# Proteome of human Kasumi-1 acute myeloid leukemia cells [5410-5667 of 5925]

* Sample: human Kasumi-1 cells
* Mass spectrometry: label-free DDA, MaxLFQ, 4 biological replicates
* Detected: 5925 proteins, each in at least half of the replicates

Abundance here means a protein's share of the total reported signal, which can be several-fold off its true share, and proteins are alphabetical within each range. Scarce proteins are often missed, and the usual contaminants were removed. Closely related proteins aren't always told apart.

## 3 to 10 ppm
A6NP81; AP2-associated protein kinase 1 (AAK1) [Q2M2I8]; Acyl-CoA dehydrogenase family member 10 (ACAD10) [Q6JQN1]; Disintegrin and metalloproteinase domain-containing protein 15 (ADAM15) [Q13444]; Dol-P-Man:Man(7)GlcNAc(2)-PP-Dol alpha-1,6-mannosyltransferase (ALG12) [Q9BV10]; Alpha-ketoglutarate-dependent dioxygenase alkB homolog 3 (ALKBH3) [Q96Q83]; Alpha-ketoglutarate-dependent dioxygenase alkB homolog 4 (ALKBH4) [Q9NXW9]; N-acetylglucosamine-6-phosphate deacetylase (AMDHD2) [Q9Y303]; Anaphase-promoting complex subunit 16 (ANAPC16) [Q96DE5]; Ankyrin repeat domain-containing protein 46 (ANKRD46) [Q86W74]; AP-4 complex subunit epsilon-1 (AP4E1) [Q9UPM8]; Cotranscriptional regulator ARB2A (ARB2A) [Q8WUF8]; ADP-ribosylation factor-related protein 1 (ARFRP1) [Q13795]; Cyclic AMP-dependent transcription factor ATF-7 (ATF7) [P17544]; Autophagy-related protein 101 (ATG101) [Q9BSB4]; Autophagy-related protein 9A (ATG9A) [Q7Z3C6]; Mitochondrial inner membrane protease ATP23 homolog (ATP23) [Q9Y6H3]; V-type proton ATPase 116 kDa subunit a 1 (ATP6V0A1) [Q93050]; Probable phospholipid-transporting ATPase IIB (ATP9B) [O43861]; Bcl2-associated agonist of cell death (BAD) [Q92934]; Bcl-2-like protein 1 (BCL2L1) [Q07817]; Bisphosphoglycerate mutase (BPGM) [P07738]; Breast cancer type 1 susceptibility protein (BRCA1) [P38398]; Uncharacterized protein C19orf47 (C19orf47) [Q8N9M1]; UPF0688 protein C1orf174 (C1orf174) [Q8IYL3]; Mitochondrial protein C2orf69 (C2orf69) [Q8N8R5]; Caspase-10 (CASP10) [Q92851]; Coiled-coil domain-containing protein 88B (CCDC88B) [A6NC98].
Centriolar coiled-coil protein of 110 kDa (CCP110) [O43303]; T-cell surface glycoprotein CD4 (CD4) [P01730]; Anaphase-promoting complex subunit CDC26 (CDC26) [Q8NHZ8]; Cell division cycle-associated protein 7 (CDCA7) [Q9BWT1]; Centromere protein H (CENPH) [Q9H3R5]; Centrosomal protein of 97 kDa (CEP97) [Q8IW35]; Choline kinase alpha (CHKA) [P35790]; Carbohydrate sulfotransferase 11 (CHST11) [Q9NPF2]; C-type lectin domain family 5 member A (CLEC5A) [Q9NY25]; Dual specificity protein kinase CLK2 (CLK2) [P49760]; Cytochrome c oxidase assembly factor 1 homolog (COA1) [Q9GZY4]; Collagen alpha-1(I) chain (COL1A1) [P02452]; DNA-directed RNA polymerase III subunit RPC9 (CRCP) [O75575]; CREB-regulated transcription coactivator 1 (CRTC1) [Q6UUV9]; DCN1-like protein 4 (DCUN1D4) [Q92564]; DNA damage-binding protein 2 (DDB2) [Q92466]; ATP-dependent RNA helicase DDX19B (DDX19B) [Q9UMR2]; Deubiquitinase DESI2 (DESI2) [Q9BSY9]; Short-chain dehydrogenase/reductase 3 (DHRS3) [O75911]; Putative pre-mRNA-splicing factor ATP-dependent RNA helicase DHX32 (DHX32) [Q7L7V1]; Probable ATP-dependent RNA helicase DHX34 (DHX34) [Q14147]; ATP synthase subunit s, mitochondrial (DMAC2L) [Q99766]; DNA replication ATP-dependent helicase/nuclease DNA2 (DNA2) [P51530]; Protein kintoun (DNAAF2) [Q9NVR5]; DnaJ homolog subfamily B member 14 (DNAJB14) [Q8TBM8]; Dynamin-1 (DNM1) [Q05193]; Dedicator of cytokinesis protein 5 (DOCK5) [Q9H7D0]; Dedicator of cytokinesis protein 6 (DOCK6) [Q96HP0].
Denticleless protein homolog (DTL) [Q9NZJ0]; Dystrobrevin alpha (DTNA) [Q9Y4J8]; tRNA-uridine aminocarboxypropyltransferase 2 (DTWD2) [Q8NBA8]; Dual specificity protein phosphatase 22 (DUSP22) [Q9NRW4]; ELL-associated factor 1 (EAF1) [Q96JC9]; Endothelin-converting enzyme 1 (ECE1) [P42892]; N-acetyltransferase ESCO2 (ESCO2) [Q56NI9]; Protein FAM193A (FAM193A) [P78312]; Protein FAM204A (FAM204A) [Q9H8W3]; Uncharacterized protein FAM241A (FAM241A) [Q8N8J7]; F-box/LRR-repeat protein 20 (FBXL20) [Q96IG2]; F-box/LRR-repeat protein 6 (FBXL6) [Q8N531]; F-box only protein 22 (FBXO22) [Q8NEZ5]; F-box/SPRY domain-containing protein 1 (FBXO45) [P0C2W1]; F-BAR domain only protein 2 (FCHO2) [Q0JRZ9]; Flt3-interacting zinc finger protein 1 (FIZ1) [Q96SL8]; Peptidyl-prolyl cis-trans isomerase FKBP7 (FKBP7) [Q9Y680]; Choline/ethanolamine transporter FLVCR1 (FLVCR1) [Q9Y5Y0]; Formin-like protein 2 (FMNL2) [Q96PY5]; Protein FRA10AC1 (FRA10AC1) [Q70Z53]; Ganglioside-induced differentiation-associated protein 2 (GDAP2) [Q9NXN4]; Vitamin K-dependent gamma-carboxylase (GGCX) [P38435]; DNA replication complex GINS protein PSF1 (GINS1) [Q14691]; RAB6-interacting golgin (GORAB) [Q5T7V8]; Protein GPR108 (GPR108) [Q9NPR9]; G-protein-signaling modulator 3 (GPSM3) [Q9Y4H4]; Histone deacetylase 8 (HDAC8) [Q9BY41]; Small RNA 2'-O-methyltransferase (HENMT1) [Q5T8I9].
Homeobox-containing protein 1 (HMBOX1) [Q6NT76]; HMG domain-containing protein 4 (HMGXB4) [Q9UGU5]; HCLS1-binding protein 3 (HS1BP3) [Q53T59]; Protein-S-isoprenylcysteine O-methyltransferase (ICMT) [O60725]; Antiviral innate immune response effector IFIT1 (IFIT1) [P09914]; Insulin-like growth factor 1 receptor (IGF1R) [P08069]; Cytokine receptor common subunit gamma (IL2RG) [P31785]; Chromatin-remodeling ATPase INO80 (INO80) [Q9ULG1]; Insulin receptor (INSR) [P06213]; Integrator complex subunit 15 (INTS15) [Q96N11]; IQ motif and SEC7 domain-containing protein 1 (IQSEC1) [Q6DN90]; Protein Jade-1 (JADE1) [Q6IE81]; BTB/POZ domain-containing protein KCTD18 (KCTD18) [Q6PI47]; Lysine-specific histone demethylase 2 (KDM1B) [Q8NB78]; Lysine-specific demethylase 6A (KDM6A/UTY) [O15550]; Uncharacterized protein KIAA0930 (KIAA0930) [Q6ICG6]; Kinesin-like protein KIF18B (KIF18B) [Q86Y91]; Leukocyte receptor cluster member 1 (LENG1) [Q96BZ8]; Lipoyl synthase, mitochondrial (LIAS) [O43766]; Protein lin-9 homolog (LIN9) [Q5TKA1]; Phosphatidate phosphatase LPIN1 (LPIN1) [Q14693]; Leucine-rich repeat-containing protein 20 (LRRC20) [Q8TCA0]; Volume-regulated anion channel subunit LRRC8A (LRRC8A) [Q8IWT6]; MAD2L1-binding protein (MAD2L1BP) [Q15013]; Mitotic spindle assembly checkpoint protein MAD2B (MAD2L2) [Q9UI95]; Mitogen-activated protein kinase kinase kinase 1 (MAP3K1) [Q13233]; Mitogen-activated protein kinase kinase kinase kinase 1 (MAP4K1) [Q92918]; MBT domain-containing protein 1 (MBTD1) [Q05BQ5].
Protein MCM10 homolog (MCM10) [Q7L590]; Mediator of RNA polymerase II transcription subunit 31 (MED31) [Q9Y3C7]; Ribosome assembly protein METTL17, mitochondrial (METTL17) [Q9H7H0]; E3 ubiquitin-protein ligase MGRN1 (MGRN1) [O60291]; MAP kinase-interacting serine/threonine-protein kinase 1 (MKNK1) [Q9BUB5]; Methylmalonic aciduria type A protein, mitochondrial (MMAA) [Q8IVH4]; MOB kinase activator 3A (MOB3A) [Q96BX8]; Mannose-P-dolichol utilization defect 1 protein (MPDU1) [O75352]; Myosin phosphatase Rho-interacting protein (MPRIP) [Q6WCQ1]; Large ribosomal subunit protein bL33m (MRPL33) [O75394]; Large ribosomal subunit protein bL35m (MRPL35) [Q9NZE8]; Magnesium transporter MRS2 homolog, mitochondrial (MRS2) [Q9HD23]; Protein MTSS 2 (MTSS2) [Q765P7]; Myosin-14 (MYH14) [Q7Z406]; Myosin light chain 6B (MYL6B) [P14649]; NEDD4-binding protein 2 (N4BP2) [Q86UW6]; N-alpha-acetyltransferase 38, NatC auxiliary subunit (NAA38) [Q9BRA0]; NAD kinase (NADK) [O95544]; N-acylneuraminate-9-phosphatase (NANP) [Q8TBE9]; NADH dehydrogenase [ubiquinone] 1 subunit C1, mitochondrial (NDUFC1) [O43677]; Nuclear factor of activated T-cells 5 (NFAT5) [O94916]; Nuclear factor 1 X-type (NFIX) [Q14938]; Nocturnin (NOCT) [Q9UK39]; NAD(P)H dehydrogenase [quinone] 1 (NQO1) [P15559]; Nuclear receptor subfamily 2 group C member 2 (NR2C2) [P49116]; Nuclear exosome regulator NRDE2 (NRDE2) [Q9H7Z3]; Calcium release-activated calcium channel protein 1 (ORAI1) [Q96D31]; OTU domain-containing protein 5 (OTUD5) [Q96G74].
PAN2-PAN3 deadenylation complex catalytic subunit PAN2 (PAN2) [Q504Q3]; Pantothenate kinase 2, mitochondrial (PANK2) [Q9BZ23]; Propionyl-CoA carboxylase beta chain, mitochondrial (PCCB) [P05166]; Peroxisomal ATPase PEX1 (PEX1) [O43933]; Peroxisomal ATPase PEX6 (PEX6) [Q13608]; Phosphatidylinositol 4-kinase type 2-alpha (PI4K2A) [Q9BTU6]; Phosphatidylinositol 4-kinase type 2-beta (PI4K2B) [Q8TCG2]; Membrane-associated phosphatidylinositol transfer protein 1 (PITPNM1) [O00562]; Plexin-B2 (PLXNB2) [O15031]; Podocalyxin-like protein 2 (PODXL2) [Q9NZ53]; GDP-fucose protein O-fucosyltransferase 2 (POFUT2) [Q9Y2G5]; DNA-directed RNA polymerases I, II, and III subunit RPABC4 (POLR2K) [P53803]; Phosphopantothenoylcysteine decarboxylase (PPCDC) [Q96CD2]; Protein phosphatase 1 regulatory subunit 3D (PPP1R3D) [O95685]; Serine/threonine-protein phosphatase 2A 55 kDa regulatory subunit B delta isoform (PPP2R2D) [Q66LE6]; Inactive tyrosine-protein kinase PRAG1 (PRAG1) [Q86YV5]; Serine/threonine-protein kinase D2 (PRKD2) [Q9BZL6]; PRKR-interacting protein 1 (PRKRIP1) [Q9H875]; Proline-rich protein 11 (PRR11) [Q96HE9]; Proteasome assembly chaperone 4 (PSMG4) [Q5JS54]; Receptor-type tyrosine-protein phosphatase gamma (PTPRG) [P23470]; tRNA pseudouridine synthase Pus10 (PUS10) [Q3MIT2]; tRNA pseudouridine(38/39) synthase (PUS3) [Q9BZE2]; PWWP domain-containing DNA repair factor 3A (PWWP3A) [Q2TAK8]; R3H and coiled-coil domain-containing protein 1 (R3HCC1) [Q9Y3T6]; Ras-related protein Rab-27B (RAB27B) [O00194]; Prenylated Rab acceptor protein 1 (RABAC1) [Q9UI14]; DNA repair protein RAD51 homolog 3 (RAD51C) [O43502].
Ran-binding protein 6 (RANBP6) [O60518]; Proto-oncogene tyrosine-protein kinase receptor Ret (RET) [P07949]; DNA-binding protein RFXANK (RFXANK) [O14593]; Regucalcin (RGN) [Q15493]; E3 ubiquitin-protein ligase RNF138 (RNF138) [Q8WVD3]; E3 ubiquitin-protein ligase RNF170 (RNF170) [Q96K19]; RING-box protein 2 (RNF7) [Q9UBF6]; Ribosomal protein uL24-like (RPL26L1) [Q9UNX3]; Ras-related protein R-Ras (RRAS) [P10301]; Runt-related transcription factor 3 (RUNX3) [Q13761]; Sphingosine 1-phosphate receptor 4 (S1PR4) [O95977]; Selenoprotein K (SELENOK) [Q9Y6D0]; Thioredoxin reductase-like selenoprotein T (SELENOT) [P62341]; Sentrin-specific protease 6 (SENP6) [Q9GZR1]; Septin-8 (SEPTIN8) [Q92599]; SH3 and PX domain-containing protein 2B (SH3PXD2B) [A1X283]; SHC SH2 domain-binding protein 1 (SHCBP1) [Q8NEM2]; Shootin-1 (SHTN1) [A0MZ66]; Paired amphipathic helix protein Sin3b (SIN3B) [O75182]; SKA complex subunit 1 (SKA1) [Q96BD8]; S-phase kinase-associated protein 2 (SKP2) [Q13309]; Solute carrier family 12 member 7 (SLC12A7) [Q9Y666]; Kidney mitochondrial carrier protein 1 (SLC25A30) [Q5SVS4]; Solute carrier family 26 member 6 (SLC26A6) [Q9BXS9]; Proton-coupled zinc antiporter SLC30A9, mitochondrial (SLC30A9) [Q6PML9]; Equilibrative nucleobase transporter 1 (SLC43A3) [Q8NBI5]; Choline transporter-like protein 2 (SLC44A2) [Q8IWA5]; Nonsense-mediated mRNA decay factor SMG5 (SMG5) [Q9UPR3].
snRNA-activating protein complex subunit 4 (SNAPC4) [Q5SXM2]; Sp110 nuclear body protein (SP110) [Q9HB58]; Cytospin-A (SPECC1L) [Q69YQ0]; Spectrin beta chain, erythrocytic (SPTB) [P11277]; Single-stranded DNA-binding protein 4 (SSBP4) [Q9BWG4]; Signal-transducing adaptor protein 1 (STAP1) [Q9ULZ2]; Stonin-1 (STON1) [Q9Y6Q2]; Formylglycine-generating enzyme (SUMF1) [Q8NBK3]; TATA box-binding protein-associated factor RNA polymerase I subunit C (TAF1C) [Q15572]; Protein TASOR 2 (TASOR2) [Q5VWN6]; TBC1 domain family member 10A (TBC1D10A) [Q9BXI6]; TANK-binding kinase 1-binding protein 1 (TBKBP1) [A7MCY6]; Transcription elongation factor A N-terminal and central domain-containing protein 2 (TCEANC2) [Q96MN5]; Transcriptional enhancer factor TEF-3 (TEAD4) [Q15561]; Terminal nucleotidyltransferase 5A (TENT5A) [Q96IP4]; Tight junction protein 2 (TJP2) [Q9UDY2]; Transmembrane and coiled-coil domain-containing protein 6 (TMCO6) [Q96DC7]; Transmembrane protein 102 (TMEM102) [Q8N9M5]; Transmembrane protein 106B (TMEM106B) [Q9NUM4]; Transmembrane protein 120A (TMEM120A) [Q9BXJ8]; Transmembrane protein 230 (TMEM230) [Q96A57]; Dolichyl-diphosphooligosaccharide--protein glycosyltransferase subunit TMEM258 (TMEM258) [P61165]; DGAT1/2-independent enzyme synthesizing storage lipids (TMEM68) [Q96MH6]; Tumor necrosis factor ligand superfamily member 13B (TNFSF13B) [Q9Y275]; DNA topoisomerase 3-beta-1 (TOP3B) [O95985]; Tripartite motif-containing protein 5 (TRIM5) [Q9C035]; Transient receptor potential cation channel subfamily V member 2 (TRPV2) [Q9Y5S1]; U5 small nuclear ribonucleoprotein TSSC4 (TSSC4) [Q9Y5U2].
Tetratricopeptide repeat protein 7A (TTC7A) [Q9ULT0]; Ubiquitin-associated protein 1 (UBAP1) [Q9NZ09]; Ubiquinol-cytochrome c reductase complex assembly factor 4 (UQCC4) [Q4G0I0]; Upstream stimulatory factor 2 (USF2) [Q15853]; Ubiquitin carboxyl-terminal hydrolase 28 (USP28) [Q96RU2]; WW domain-containing oxidoreductase (WWOX) [Q9NZC7]; YEATS domain-containing protein 2 (YEATS2) [Q9ULM3]; Protein YIPF3 (YIPF3) [Q9GZM5]; Transcription factor YY2 (YY2) [O15391]; Transcriptional regulator Kaiso (ZBTB33) [Q86T24]; rRNA N(6)-adenosine-methyltransferase ZCCHC4 (ZCCHC4) [Q9H5U6]; Zinc fingers and homeoboxes protein 2 (ZHX2) [Q9Y6X8]; Zinc fingers and homeoboxes protein 3 (ZHX3) [Q9H4I2]; Zinc finger protein 184 (ZNF184) [Q99676]; Zinc finger protein 691 (ZNF691) [Q5VV52]; E3 ubiquitin-protein ligase ZNRF2 (ZNRF2) [Q8NHG8].

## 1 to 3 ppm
UPF0538 protein C2orf76 (C2orf76) [Q3KRA6]; Caspase-9 (CASP9) [P55211]; Corepressor interacting with RBPJ 1 (CIR1) [Q86X95]; Cytochrome c oxidase assembly protein COX18, mitochondrial (COX18) [Q8N8Q8]; Protein diaphanous homolog 3 (DIAPH3) [Q9NSV4]; EH domain-binding protein 1 (EHBP1) [Q8NDI1]; HAUS augmin-like complex subunit 2 (HAUS2) [Q9NVX0]; KAT8 regulatory NSL complex subunit 2 (KANSL2) [Q9H9L4]; Allergin-1 (MILR1) [Q7Z6M3]; Deubiquitinase MYSM1 (MYSM1) [Q5VVJ2]; N-acylethanolamine-hydrolyzing acid amidase (NAAA) [Q02083]; Phytanoyl-CoA dioxygenase domain-containing protein 1 (PHYHD1) [Q5SRE7]; Ras-related protein Rab-7L1 (RAB29) [O14966]; Retinoic acid-induced protein 1 (RAI1) [Q7Z5J4]; Mothers against decapentaplegic homolog 5 (SMAD5) [Q99717]; Ubiquitin-protein ligase E3B (UBE3B) [Q7Z3V4]; WD repeat-containing protein 81 (WDR81) [Q562E7]; Zinc finger protein 696 (ZNF696) [Q9H7X3].